Title: FABP5 – Fatty acid-binding protein 5 in Bos taurus [P55052]

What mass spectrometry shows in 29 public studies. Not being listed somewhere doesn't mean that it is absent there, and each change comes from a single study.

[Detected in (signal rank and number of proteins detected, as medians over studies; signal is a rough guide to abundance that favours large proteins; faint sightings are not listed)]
• rumen wall	rank 13 of 560 (1 study)
• vitreous humor	rank 55 of 1200 (1 study)
• foodcrust	rank 26 of 230 (1 study)
• rumen epithelium	rank 130 of 3000 (1 study)
• myoblasts	rank 320 of 4800 (1 study)
• oocytes	rank 130 of 700 (2 studies, 120 to 140)
• soft palate epithelial cells (Bos taurus with Foot-and-mouth disease virus)	rank 380 of 2400 (1 study)
• cerebral cortex	rank 290 of 1200 (1 study)
• milk somatic cells	rank 400 of 1500 (1 study)
• granulosa cells	rank 770 of 4100 (1 study)
• arcuate nucleus	rank 820 of 4300 (1 study)
• blastocyst	rank 720 of 2300 (1 study)
• submandibular gland	rank 920 of 3100 (1 study)
• longissimus thoracis muscle	rank 410 of 600 (1 study)
• anterior pituitary	rank 1100 of 3800 (1 study)
• skeletal muscle	rank 590 of 940 (1 study)
• sperm	rank 980 of 2100 (2 studies, 830 to 1100)
• 4-6 cell embryo	rank 900 of 1600 (1 study)
• embryo	rank 1000 of 1700 (1 study)
• cumulus cells	rank 1200 of 2100 (1 study)
• kidney	rank 2000 of 5200 (1 study)
• testis	rank 1900 of 4400 (1 study)

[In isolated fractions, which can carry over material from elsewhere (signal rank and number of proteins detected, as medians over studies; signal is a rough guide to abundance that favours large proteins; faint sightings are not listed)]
• lens cortex, soluble fraction	rank 12 of 710 (1 study)
• lens cortex, insoluble fraction	rank 23 of 1200 (1 study)
• rod outer segments, membranes	rank 120 of 2900 (1 study)
• seminal plasma, extracellular vesicles	rank 270 of 1800 (1 study)
• heart, mitochondria	rank 420 of 3500 (1 study)

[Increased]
• culture medium of knee articular cartilage explants from 1-2-week-old calves; dexamethasone vs untreated: 1.8x (n=3)
• corpus luteum of German Fleckvieh dairy cows; estrous cycle day >18 vs day 13-17 (regression): 4.7x (n=8)

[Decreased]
• culture medium of knee articular cartilage explants from 1-2-week-old calves; mechanical injury vs uninjured: 2.3x (n=3)
• culture medium of knee articular cartilage explants from 1-2-week-old calves; injury plus cytokines vs untreated: 2.1x (n=3)
• primary bovine myoblast lines derived from skeletal muscle and expanded in culture; conventional differentiation medium vs undifferentiated myoblasts in myoblast medium: 1.5x (n=2)

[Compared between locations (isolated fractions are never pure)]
• soluble fraction of lens cortex fiber cells from bovine lenses; outer cortex region 1 vs outer cortex region 2: 1.6x lower (n=4)
• insoluble fraction of lens cortex fiber cells from bovine lenses; outer cortex region 2 vs inner cortex: 2x lower (n=4)